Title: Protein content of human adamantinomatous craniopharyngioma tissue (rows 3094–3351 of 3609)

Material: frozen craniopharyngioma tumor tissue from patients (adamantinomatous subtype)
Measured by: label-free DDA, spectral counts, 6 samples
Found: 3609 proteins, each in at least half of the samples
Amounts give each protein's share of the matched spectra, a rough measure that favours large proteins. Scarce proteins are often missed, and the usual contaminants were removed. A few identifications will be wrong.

CROT (Peroxisomal carnitine O-octanoyltransferase): 26 ppm, seen in 3 of 6; GM2A (Ganglioside GM2 activator): 26 ppm, seen in 3 of 6; CDK17 (Cyclin-dependent kinase 17): 26 ppm, seen in 3 of 6; CD82 (CD82 antigen): 26 ppm, seen in 3 of 6; TBCD (Tubulin-specific chaperone D): 26 ppm, seen in 3 of 6; AKT1 (RAC-alpha serine/threonine-protein kinase): 26 ppm, seen in 4 of 6; AQR (RNA helicase aquarius): 26 ppm, seen in 4 of 6; TXNDC12 (Thioredoxin domain-containing protein 12): 25 ppm, seen in 4 of 6; BIN1 (Myc box-dependent-interacting protein 1): 25 ppm, seen in 4 of 6; INPP5K (Inositol polyphosphate 5-phosphatase K): 25 ppm, seen in 4 of 6; VPS41 (Vacuolar protein sorting-associated protein 41 homolog): 25 ppm, seen in 4 of 6.
MTHFS (5-formyltetrahydrofolate cyclo-ligase): 25 ppm, seen in 4 of 6; CYTH1 (Cytohesin-1): 25 ppm, seen in 4 of 6; ENPP6 (Glycerophosphocholine cholinephosphodiesterase ENPP6): 25 ppm, seen in 4 of 6; MRPL45 (Large ribosomal subunit protein mL45): 25 ppm, seen in 4 of 6; ASS1 (Argininosuccinate synthase): 25 ppm, seen in 4 of 6; PDCD10 (Programmed cell death protein 10): 25 ppm, seen in 4 of 6; GAK (Cyclin-G-associated kinase): 25 ppm, seen in 3 of 6; CTBP2 (C-terminal-binding protein 2): 25 ppm, seen in 3 of 6; PPP1R21 (Protein phosphatase 1 regulatory subunit 21): 25 ppm, seen in 3 of 6; NXF1 (Nuclear RNA export factor 1): 25 ppm, seen in 3 of 6; RFX1 (MHC class II regulatory factor RFX1): 25 ppm, seen in 3 of 6.
NUP214 (Nuclear pore complex protein Nup214): 25 ppm, seen in 3 of 6; RPRD2 (Regulation of nuclear pre-mRNA domain-containing protein 2): 25 ppm, seen in 3 of 6; KRR1 (KRR1 small subunit processome component homolog): 25 ppm, seen in 3 of 6; POMGNT2 (Protein O-linked-mannose beta-1,4-N-acetylglucosaminyltransferase 2): 25 ppm, seen in 3 of 6; MAN2A2 (Alpha-mannosidase 2x): 25 ppm, seen in 3 of 6; CPQ (Carboxypeptidase Q): 25 ppm, seen in 3 of 6; ACTR1B (Beta-centractin): 25 ppm, seen in 3 of 6; SERPINA5 (Plasma serine protease inhibitor): 25 ppm, seen in 3 of 6; TUBB1 (Tubulin beta-1 chain): 25 ppm, seen in 3 of 6; COL11A1 (Collagen alpha-1(XI) chain): 25 ppm, seen in 4 of 6; DOCK9 (Dedicator of cytokinesis protein 9): 25 ppm, seen in 4 of 6.
SAA4 (Serum amyloid A-4 protein): 25 ppm, seen in 4 of 6; SCYL2 (SCY1-like protein 2): 25 ppm, seen in 4 of 6; NHLRC2 (NHL repeat-containing protein 2): 25 ppm, seen in 4 of 6; IGFBP3 (Insulin-like growth factor-binding protein 3): 25 ppm, seen in 4 of 6; UBA2 (SUMO-activating enzyme subunit 2): 25 ppm, seen in 4 of 6; TMBIM6 (Bax inhibitor 1): 25 ppm, seen in 4 of 6; COMMD6 (COMM domain-containing protein 6): 25 ppm, seen in 4 of 6; GRHL2 (Grainyhead-like protein 2 homolog): 25 ppm, seen in 4 of 6; YIF1B (Protein YIF1B): 25 ppm, seen in 4 of 6; ADGRL2 (Adhesion G protein-coupled receptor L2): 25 ppm, seen in 4 of 6; ALG6 (Dolichyl pyrophosphate Man9GlcNAc2 alpha-1,3-glucosyltransferase): 25 ppm, seen in 4 of 6.
KLC4 (Kinesin light chain 4): 25 ppm, seen in 4 of 6; COL4A5 (Collagen alpha-5(IV) chain): 25 ppm, seen in 4 of 6; RHBDD2 (Rhomboid domain-containing protein 2): 25 ppm, seen in 4 of 6; PPP2R5E (Serine/threonine-protein phosphatase 2A 56 kDa regulatory subunit epsilon isoform): 25 ppm, seen in 4 of 6; RDH13 (Retinol dehydrogenase 13): 25 ppm, seen in 4 of 6; SURF1 (Surfeit locus protein 1): 25 ppm, seen in 4 of 6; CRNKL1 (Crooked neck-like protein 1): 25 ppm, seen in 4 of 6; AGBL1 (Cytosolic carboxypeptidase 4): 25 ppm, seen in 4 of 6; PLXNB1 (Plexin-B1): 25 ppm, seen in 3 of 6; PARP9 (Protein mono-ADP-ribosyltransferase PARP9): 25 ppm, seen in 3 of 6; MECR (Enoyl-[acyl-carrier-protein] reductase, mitochondrial): 25 ppm, seen in 3 of 6.
CIRBP (Cold-inducible RNA-binding protein): 25 ppm, seen in 3 of 6; STAMBP (STAM-binding protein): 25 ppm, seen in 3 of 6; RABL3 (Rab-like protein 3): 25 ppm, seen in 3 of 6; GALNT7 (N-acetylgalactosaminyltransferase 7): 25 ppm, seen in 3 of 6; SYVN1 (E3 ubiquitin-protein ligase synoviolin): 25 ppm, seen in 3 of 6; MAMDC2 (MAM domain-containing protein 2): 25 ppm, seen in 4 of 6; NDUFB2 (NADH dehydrogenase [ubiquinone] 1 beta subcomplex subunit 2, mitochondrial): 25 ppm, seen in 4 of 6; SERINC1 (Serine incorporator 1): 25 ppm, seen in 4 of 6; CZIB (CXXC motif containing zinc binding protein): 25 ppm, seen in 4 of 6; KCNMA1 (Calcium-activated potassium channel subunit alpha-1): 25 ppm, seen in 4 of 6; IAH1 (Isoamyl acetate-hydrolyzing esterase 1 homolog): 25 ppm, seen in 4 of 6.
ORMDL3 (ORM1-like protein 3): 25 ppm, seen in 4 of 6; AFG2A (ATPase family gene 2 protein homolog A): 25 ppm, seen in 4 of 6; BYSL (Bystin): 25 ppm, seen in 4 of 6; PTK2 (Focal adhesion kinase 1): 25 ppm, seen in 4 of 6; FETUB (Fetuin-B): 25 ppm, seen in 4 of 6; MAPK9 (Mitogen-activated protein kinase 9): 25 ppm, seen in 4 of 6; ME3 (NADP-dependent malic enzyme, mitochondrial): 25 ppm, seen in 4 of 6; FNTA (Protein farnesyltransferase/geranylgeranyltransferase type-1 subunit alpha): 25 ppm, seen in 4 of 6; RP2 (Protein XRP2): 25 ppm, seen in 4 of 6; LETMD1 (LETM1 domain-containing protein 1): 25 ppm, seen in 4 of 6; KBTBD11 (Kelch repeat and BTB domain-containing protein 11): 25 ppm, seen in 3 of 6.
AP3M2 (AP-3 complex subunit mu-2): 25 ppm, seen in 3 of 6; RAP1GDS1 (Rap1 GTPase-GDP dissociation stimulator 1): 25 ppm, seen in 4 of 6; FMNL2 (Formin-like protein 2): 25 ppm, seen in 4 of 6; WDR44 (WD repeat-containing protein 44): 25 ppm, seen in 4 of 6; ARRB2 (Beta-arrestin-2): 25 ppm, seen in 4 of 6; SEPTIN5 (Septin-5): 25 ppm, seen in 4 of 6; OTULINL (Inactive ubiquitin thioesterase OTULINL): 25 ppm, seen in 4 of 6; MAP4K4 (Mitogen-activated protein kinase kinase kinase kinase 4): 25 ppm, seen in 3 of 6; NUDT19 (Acyl-coenzyme A diphosphatase NUDT19): 25 ppm, seen in 3 of 6; TMEM87A (Transmembrane protein 87A): 25 ppm, seen in 3 of 6; ABHD11 (sn-1-specific diacylglycerol lipase ABHD11): 25 ppm, seen in 3 of 6.
MRPL48 (Large ribosomal subunit protein mL48): 25 ppm, seen in 4 of 6; PPM1G (Protein phosphatase 1G): 25 ppm, seen in 4 of 6; TMEM259 (Membralin): 25 ppm, seen in 4 of 6; ARHGEF6 (Rho guanine nucleotide exchange factor 6): 25 ppm, seen in 4 of 6; PES1 (Pescadillo homolog): 25 ppm, seen in 4 of 6; TRIO (Triple functional domain protein): 25 ppm, seen in 4 of 6; EPN2 (Epsin-2): 25 ppm, seen in 4 of 6; SRPK2 (SRSF protein kinase 2): 25 ppm, seen in 4 of 6; TSTD1 (Thiosulfate:glutathione sulfurtransferase): 25 ppm, seen in 4 of 6; POLDIP2 (Polymerase delta-interacting protein 2): 25 ppm, seen in 4 of 6; TBC1D5 (TBC1 domain family member 5): 25 ppm, seen in 4 of 6.
CERS4 (Ceramide synthase 4): 25 ppm, seen in 4 of 6; SAE1 (SUMO-activating enzyme subunit 1): 25 ppm, seen in 4 of 6; POLR2G (DNA-directed RNA polymerase II subunit RPB7): 25 ppm, seen in 4 of 6; LSM14A (Protein LSM14 homolog A): 25 ppm, seen in 4 of 6; MICOS10 (MICOS complex subunit MIC10): 25 ppm, seen in 4 of 6; PRKCD (Protein kinase C delta type): 25 ppm, seen in 4 of 6; HS2ST1 (Heparan sulfate 2-O-sulfotransferase 1): 25 ppm, seen in 4 of 6; AKAP1 (A-kinase anchor protein 1, mitochondrial): 25 ppm, seen in 4 of 6; TIMMDC1 (Complex I assembly factor TIMMDC1, mitochondrial): 25 ppm, seen in 4 of 6; GTPBP1 (GTP-binding protein 1): 25 ppm, seen in 4 of 6; SMDT1 (Essential MCU regulator, mitochondrial): 25 ppm, seen in 4 of 6.
ACOT8 (Acyl-coenzyme A thioesterase 8): 25 ppm, seen in 4 of 6; ST14 (Suppressor of tumorigenicity 14 protein): 25 ppm, seen in 4 of 6; PSMD9 (26S proteasome non-ATPase regulatory subunit 9): 25 ppm, seen in 4 of 6; CFI (Complement factor I): 25 ppm, seen in 4 of 6; TAPBPL (Tapasin-related protein): 25 ppm, seen in 4 of 6; SYNPO (Synaptopodin): 25 ppm, seen in 4 of 6; PPP4R1 (Serine/threonine-protein phosphatase 4 regulatory subunit 1): 25 ppm, seen in 4 of 6; STRIP1 (Striatin-interacting protein 1): 25 ppm, seen in 4 of 6; PAM16 (Mitochondrial import inner membrane translocase subunit TIM16): 25 ppm, seen in 4 of 6; TAPT1 (Transmembrane anterior posterior transformation protein 1 homolog): 25 ppm, seen in 4 of 6; TSG101 (Tumor susceptibility gene 101 protein): 24 ppm, seen in 3 of 6.
PTP4A2 (Protein tyrosine phosphatase type IVA 2): 24 ppm, seen in 3 of 6; WBP2 (WW domain-binding protein 2): 24 ppm, seen in 3 of 6; PKHD1L1 (Fibrocystin-L): 24 ppm, seen in 3 of 6; FIBP (Acidic fibroblast growth factor intracellular-binding protein): 24 ppm, seen in 3 of 6; PGM3 (Phosphoacetylglucosamine mutase): 24 ppm, seen in 3 of 6; SPINT2 (Kunitz-type protease inhibitor 2): 24 ppm, seen in 3 of 6; ASNS (Asparagine synthetase [glutamine-hydrolyzing]): 24 ppm, seen in 3 of 6; IGHV3-7 (Immunoglobulin heavy variable 3-7): 24 ppm, seen in 3 of 6; GP1BB (Platelet glycoprotein Ib beta chain): 24 ppm, seen in 3 of 6; SAR1B (Small COPII coat GTPase SAR1B): 24 ppm, seen in 3 of 6; LY6H (Lymphocyte antigen 6H): 24 ppm, seen in 3 of 6.
IPO9 (Importin-9): 24 ppm, seen in 3 of 6; PFDN6 (Prefoldin subunit 6): 24 ppm, seen in 3 of 6; TARS2 (Threonine--tRNA ligase, mitochondrial): 24 ppm, seen in 3 of 6; SDSL (Serine dehydratase-like): 24 ppm, seen in 4 of 6; CD34 (Hematopoietic progenitor cell antigen CD34): 24 ppm, seen in 4 of 6; ITM2C (Integral membrane protein 2C): 24 ppm, seen in 4 of 6; CHMP3 (Charged multivesicular body protein 3): 24 ppm, seen in 4 of 6; MICU3 (Calcium uptake protein 3, mitochondrial): 24 ppm, seen in 4 of 6; PHKB (Phosphorylase b kinase regulatory subunit beta): 24 ppm, seen in 4 of 6; CADM2 (Cell adhesion molecule 2): 24 ppm, seen in 4 of 6; TIMM10 (Mitochondrial import inner membrane translocase subunit Tim10): 24 ppm, seen in 4 of 6.
ASCC2 (Activating signal cointegrator 1 complex subunit 2): 24 ppm, seen in 4 of 6; TAMM41 (Phosphatidate cytidylyltransferase, mitochondrial): 24 ppm, seen in 4 of 6; IGHV4-34 (Immunoglobulin heavy variable 4-34): 24 ppm, seen in 4 of 6; NOL6 (Nucleolar protein 6): 24 ppm, seen in 4 of 6; CAMK1 (Calcium/calmodulin-dependent protein kinase type 1): 24 ppm, seen in 4 of 6; EMC6 (ER membrane protein complex subunit 6): 24 ppm, seen in 4 of 6; TRAPPC5 (Trafficking protein particle complex subunit 5): 24 ppm, seen in 4 of 6; PISD (Phosphatidylserine decarboxylase proenzyme, mitochondrial): 24 ppm, seen in 4 of 6; SARDH (Sarcosine dehydrogenase, mitochondrial): 24 ppm, seen in 4 of 6; ATPAF2 (ATP synthase mitochondrial F1 complex assembly factor 2): 24 ppm, seen in 4 of 6; ARAP1 (Arf-GAP with Rho-GAP domain, ANK repeat and PH domain-containing protein 1): 24 ppm, seen in 4 of 6.
SELENOT (Thioredoxin reductase-like selenoprotein T): 24 ppm, seen in 4 of 6; RAB25 (Ras-related protein Rab-25): 24 ppm, seen in 4 of 6; ACYP2 (Acylphosphatase-2): 24 ppm, seen in 4 of 6; GIPC1 (PDZ domain-containing protein GIPC1): 24 ppm, seen in 3 of 6; GALNT3 (Polypeptide N-acetylgalactosaminyltransferase 3): 24 ppm, seen in 3 of 6; PIGR (Polymeric immunoglobulin receptor): 24 ppm, seen in 3 of 6; TRAPPC6B (Trafficking protein particle complex subunit 6B): 24 ppm, seen in 3 of 6; POTEF (POTE ankyrin domain family member F): 24 ppm, seen in 3 of 6; UBXN7 (UBX domain-containing protein 7): 24 ppm, seen in 3 of 6; MDC1 (Mediator of DNA damage checkpoint protein 1): 24 ppm, seen in 3 of 6; DRAP1 (Dr1-associated corepressor): 24 ppm, seen in 3 of 6.
LSR (Lipolysis-stimulated lipoprotein receptor): 24 ppm, seen in 3 of 6; MED23 (Mediator of RNA polymerase II transcription subunit 23): 24 ppm, seen in 3 of 6; UCHL5 (Ubiquitin carboxyl-terminal hydrolase isozyme L5): 24 ppm, seen in 3 of 6; PIP4P1 (Type 1 phosphatidylinositol 4,5-bisphosphate 4-phosphatase): 24 ppm, seen in 3 of 6; MYCBP2 (E3 ubiquitin-protein ligase MYCBP2): 24 ppm, seen in 3 of 6; COG2 (Conserved oligomeric Golgi complex subunit 2): 24 ppm, seen in 3 of 6; RNF40 (E3 ubiquitin-protein ligase BRE1B): 24 ppm, seen in 3 of 6; CMTR1 (Cap-specific mRNA (nucleoside-2'-O-)-methyltransferase 1): 24 ppm, seen in 3 of 6; THOC5 (THO complex subunit 5): 24 ppm, seen in 3 of 6; PGAM5 (Serine/threonine-protein phosphatase PGAM5, mitochondrial): 24 ppm, seen in 3 of 6; MRPL41 (Large ribosomal subunit protein mL41): 24 ppm, seen in 3 of 6.
NOC2L (Nucleolar complex protein 2 homolog): 24 ppm, seen in 3 of 6; GLA (Alpha-galactosidase A): 24 ppm, seen in 3 of 6; AGPAT4 (1-acyl-sn-glycerol-3-phosphate acyltransferase delta): 24 ppm, seen in 3 of 6; BBS5 (BBSome complex member BBS5): 24 ppm, seen in 3 of 6; SFXN4 (Sideroflexin-4): 24 ppm, seen in 3 of 6; MTHFD1L (Monofunctional C1-tetrahydrofolate synthase, mitochondrial): 24 ppm, seen in 3 of 6; EVL (Ena/VASP-like protein): 24 ppm, seen in 3 of 6; THOC1 (THO complex subunit 1): 24 ppm, seen in 3 of 6; SLC16A2 (Monocarboxylate transporter 8): 24 ppm, seen in 3 of 6; YIPF3 (Protein YIPF3): 24 ppm, seen in 3 of 6; FITM2 (Acyl-coenzyme A diphosphatase FITM2): 24 ppm, seen in 3 of 6.
TRAPPC11 (Trafficking protein particle complex subunit 11): 24 ppm, seen in 3 of 6; ATP5F1EP2 (ATP synthase subunit epsilon-like protein, mitochondrial): 24 ppm, seen in 3 of 6; GGT7 (Glutathione hydrolase 7): 24 ppm, seen in 3 of 6; PRORP (Mitochondrial ribonuclease P catalytic subunit): 24 ppm, seen in 3 of 6; NIPBL (Nipped-B-like protein): 24 ppm, seen in 3 of 6; MFAP1 (Microfibrillar-associated protein 1): 24 ppm, seen in 3 of 6; LTBP3 (Latent-transforming growth factor beta-binding protein 3): 24 ppm, seen in 3 of 6; DOCK1 (Dedicator of cytokinesis protein 1): 19 ppm, seen in 3 of 6; GSDME (Gasdermin-E): 19 ppm, seen in 3 of 6; LANCL3 (LanC-like protein 3): 19 ppm, seen in 3 of 6; AIG1 (Androgen-induced gene 1 protein): 19 ppm, seen in 3 of 6.
PTTG1IP (Pituitary tumor-transforming gene 1 protein-interacting protein): 19 ppm, seen in 3 of 6; SWAP70 (Switch-associated protein 70): 19 ppm, seen in 3 of 6; SHMT1 (Serine hydroxymethyltransferase, cytosolic): 19 ppm, seen in 3 of 6; CHMP1B (Charged multivesicular body protein 1b): 19 ppm, seen in 3 of 6; TNS4 (Tensin-4): 18 ppm, seen in 3 of 6; PPP1R2B (Protein phosphatase inhibitor 2 family member B): 18 ppm, seen in 3 of 6; NEB (Nebulin): 18 ppm, seen in 3 of 6; LRRC40 (Leucine-rich repeat-containing protein 40): 18 ppm, seen in 3 of 6; MPC1 (Mitochondrial pyruvate carrier 1): 18 ppm, seen in 3 of 6; TBRG4 (FAST kinase domain-containing protein 4): 18 ppm, seen in 3 of 6; BRD3 (Bromodomain-containing protein 3): 18 ppm, seen in 3 of 6.
TXNL4A (Thioredoxin-like protein 4A): 18 ppm, seen in 3 of 6; EPB41L5 (Band 4.1-like protein 5): 18 ppm, seen in 3 of 6; ANGPTL2 (Angiopoietin-related protein 2): 18 ppm, seen in 3 of 6; CORO2A (Coronin-2A): 18 ppm, seen in 3 of 6; DDX41 (Probable ATP-dependent RNA helicase DDX41): 18 ppm, seen in 3 of 6; HAX1 (HCLS1-associated protein X-1): 18 ppm, seen in 3 of 6; RBMS1 (RNA-binding motif, single-stranded-interacting protein 1): 18 ppm, seen in 3 of 6; TLE3 (Transducin-like enhancer protein 3): 18 ppm, seen in 3 of 6; WDR37 (WD repeat-containing protein 37): 18 ppm, seen in 3 of 6; ISCU (Iron-sulfur cluster assembly enzyme ISCU): 18 ppm, seen in 3 of 6; UBL4A (Ubiquitin-like protein 4A): 18 ppm, seen in 3 of 6.
RRS1 (Ribosome biogenesis regulatory protein homolog): 18 ppm, seen in 3 of 6; RFC5 (Replication factor C subunit 5): 18 ppm, seen in 3 of 6; GSK3A (Glycogen synthase kinase-3 alpha): 18 ppm, seen in 3 of 6; TSPAN13 (Tetraspanin-13): 18 ppm, seen in 3 of 6; WDR43 (WD repeat-containing protein 43): 18 ppm, seen in 3 of 6; MRPS30 (Large ribosomal subunit protein mL65): 18 ppm, seen in 3 of 6; IGHV3-74 (Immunoglobulin heavy variable 3-74): 18 ppm, seen in 3 of 6; RBM3 (RNA-binding protein 3): 18 ppm, seen in 3 of 6; SPART (Spartin): 18 ppm, seen in 3 of 6; RNF213 (E3 ubiquitin-protein ligase RNF213): 18 ppm, seen in 3 of 6; VPS26C (Vacuolar protein sorting-associated protein 26C): 18 ppm, seen in 3 of 6.
CLN5 (Bis(monoacylglycero)phosphate synthase CLN5): 18 ppm, seen in 3 of 6; COQ8A (Atypical kinase COQ8A, mitochondrial): 18 ppm, seen in 3 of 6; CPNE2 (Copine-2): 18 ppm, seen in 3 of 6; PMP2 (Myelin P2 protein): 18 ppm, seen in 3 of 6; BAG5 (BAG family molecular chaperone regulator 5): 18 ppm, seen in 3 of 6; PLSCR3 (Phospholipid scramblase 3): 18 ppm, seen in 3 of 6; SLC39A11 (Zinc transporter ZIP11): 18 ppm, seen in 3 of 6; PARP12 (Protein mono-ADP-ribosyltransferase PARP12): 18 ppm, seen in 3 of 6; QKI (KH domain-containing RNA-binding protein QKI): 18 ppm, seen in 3 of 6; HEATR1 (HEAT repeat-containing protein 1): 18 ppm, seen in 3 of 6; INTS13 (Integrator complex subunit 13): 18 ppm, seen in 3 of 6.
PGM2L1 (Glucose 1,6-bisphosphate synthase): 18 ppm, seen in 3 of 6; MRAS (Ras-related protein M-Ras): 18 ppm, seen in 3 of 6; UACA (Uveal autoantigen with coiled-coil domains and ankyrin repeats): 18 ppm, seen in 3 of 6; PRKAB1 (5'-AMP-activated protein kinase subunit beta-1): 18 ppm, seen in 3 of 6; AGTRAP (Type-1 angiotensin II receptor-associated protein): 18 ppm, seen in 3 of 6; CTHRC1 (Collagen triple helix repeat-containing protein 1): 18 ppm, seen in 3 of 6; AP3S1 (AP-3 complex subunit sigma-1): 18 ppm, seen in 3 of 6; TGFB2 (Transforming growth factor beta-2 proprotein): 18 ppm, seen in 3 of 6; FLT1 (Vascular endothelial growth factor receptor 1): 18 ppm, seen in 3 of 6; TMPRSS11E (Transmembrane protease serine 11E): 17 ppm, seen in 3 of 6; PIH1D1 (PIH1 domain-containing protein 1): 17 ppm, seen in 3 of 6.
NRP2 (Neuropilin-2): 17 ppm, seen in 3 of 6; TRMT11 (tRNA (guanine(10)-N(2))-methyltransferase TRMT11): 17 ppm, seen in 3 of 6; HLA-DQA1 (HLA class II histocompatibility antigen, DQ alpha 1 chain): 17 ppm, seen in 3 of 6; FMC1 (Protein FMC1 homolog): 17 ppm, seen in 3 of 6; SLC27A4 (Long-chain fatty acid transport protein 4): 17 ppm, seen in 3 of 6.